**ACO1, Aconitase 1, Chlorocebus sabaeus**

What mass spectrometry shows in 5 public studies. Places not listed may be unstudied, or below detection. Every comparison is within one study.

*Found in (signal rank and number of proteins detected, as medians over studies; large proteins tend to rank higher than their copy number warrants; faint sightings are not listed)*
Vero E6 cells (Chlorocebus sabaeus with Severe acute respiratory syndrome coronavirus 2); rank 810 of 4300 (4 studies, 690 to 1300)
Vero E6 cells; rank 1200 of 5100 (2 studies, 790 to 1600)
COS-7 cells; rank 2100 of 7900 (1 study)